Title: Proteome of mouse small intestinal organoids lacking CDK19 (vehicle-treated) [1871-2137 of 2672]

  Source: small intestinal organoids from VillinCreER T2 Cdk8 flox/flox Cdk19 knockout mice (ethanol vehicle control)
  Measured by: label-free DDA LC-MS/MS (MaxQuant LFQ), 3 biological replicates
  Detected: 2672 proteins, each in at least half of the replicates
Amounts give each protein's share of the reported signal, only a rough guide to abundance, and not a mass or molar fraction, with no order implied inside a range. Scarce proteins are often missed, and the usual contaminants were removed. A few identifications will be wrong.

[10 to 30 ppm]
  Aamdc
  Aarsd1
  Abhd11
  Acaca
  Acad8
  Acot7
  Acot8
  Acp6
  Acsl3
  Adpgk
  Agmat
  Agps
  Aip
  Alg5
  Ano10
  Ap3b1
  Arg2
  Arhgef16
  Armc10
  Ash2l
  Atp13a1
  Atp1b3
  Atp6v0c
  B4galnt1
  Bag1
  Bcl2l13
  Bop1
  Bpnt2
  Brk1
  Bzw2
  Ccs
  Cfdp1
  Cgref1
  Ciao1
  Clip2
  Colgalt1
  Cox7a2l
  Cpd
  Cpsf7
  Creb1/Atf1
  Crkl
  Ctnnbl1
  Cwc15
  Dcps
  Dctn3
  Dcun1d1
  Ddrgk1
  Dglucy
  Dhrs7b
  Dnajc11
  Dpep1
  Dr1
  Drg1
  Echdc1
  Edc4
  Eif2b4
  Engase
  Eny2
  Eps15l1
  Ercc6l
  Esrp1
  Esyt1
  Esyt2
  Exosc3
  Exosc6
  Faf1
  Fam241b
  Fam3d
  Fdx1
  Flii
  Fmr1
  Ftsj3
  Gadd45gip1
  Gak
  Galk1
  Gata4
  Gcdh
  Gdi1
  Glyr1
  Gmppa
  Golga2
  Golga4
  Golph3l
  Gpc4
  Gprc5a
  Gps1
  Gpt
  Gpx1
  Gsk3b
  Gtf2f1
  Guk1
  Gusb
  Gvin1
  Hacd3
  Hat1
  Hccs
  Hells
  Hip1r
  Hopx
  Hspa14
  Htra2
  Ipo4
  Irf2bp1
  Iscu
  Itpr3
  Ivns1abp
  Kpna1
  Lactb2
  Lclat1
  Leo1
  Lrrc40
  Lsm7
  Lsm8
  Mal2
  Marcksl1
  Mbd3
  Mcee
  Mesd
  Mia2
  Mpdu1
  Mpi
  Mrpl10
  Mrpl37
  Mrpl38
  Mrpl39
  Mrpl50
  Mrpl53
  Mrpl54
  Mrps18b
  Mrps25
  Mrps26
  Mrps6
  Mrps9
  Msh6
  Mtif2
  Myef2
  Nae1
  Napg
  Naprt
  Naxd
  Ncaph
  Nckap1
  Nelfa
  Nhsl3
  Nln
  Nol7
  Nqo2
  Nrdc
  Nt5c3a
  Nudt2
  Nudt5
  Nufip2
  Nup160
  Nup35
  Os9
  Paf1
  Pak1
  Pdcd11
  Pdia5
  Pdk1
  Pef1
  Pitpnb
  Pld1
  Pmvk
  Pof1b
  Pold2
  Poldip3
  Polr2i
  Pon2
  Ppip5k2
  Ppme1
  Ppp1cc
  Ppp2r1b
  Ppp3r1
  Ppp4c
  Ppp4r3a
  Ppp5c
  Pqbp1
  Prkra
  Psmg1
  Ptgr3
  Ptp4a2
  Ptpa
  Ptprk
  Pus1
  Racgap1
  Rad23a
  Ralb
  Rer1
  Rgn
  Rmdn3
  Rnase1
  Rnf126
  Rnmt
  Rpe
  Rrp12
  Safb2
  Sar1a
  Scamp2
  Scrib
  Scrn2
  Sdhaf2
  Sec24a
  Sel1l
  Selenof
  Sf3b6
  Sfr1
  Sfxn3
  Sh3bgrl2
  Sigirr
  Sin3a
  Slc12a7
  Slc25a12
  Slc2a1
  Slc44a1
  Slc4a7
  Smdt1
  Smoc2
  Sp1
  Spcs2
  Spcs3
  Sptlc2
  Sqstm1
  Srsf4
  Srsf9
  Stag2
  Stam
  Stard5
  Stim1
  Stk39
  Strn
  Sult1c2
  Supt6h
  Syap1
  Syne2
  Taco1
  Taok3
  Tbc1d15
  Tbl1xr1/Tbl1x
  Tbrg4
  Thoc2
  Tmem236
  Tmx2
  Tnpo3
  Tom1
  Tpp1
  Trim2
  Trim25
  Trir
  Tsc22d1
  Tyms
  Ubfd1
  Ufc1
  Ugt2a3
  Usp39
  Usp4
  Usp9x
  Utp14a
  Vmp1
  Vrk1
  Vti1b
  Wasf2
  Wdr12
  Xpo5
  Xrcc5
  Yy1
  Zbtb7a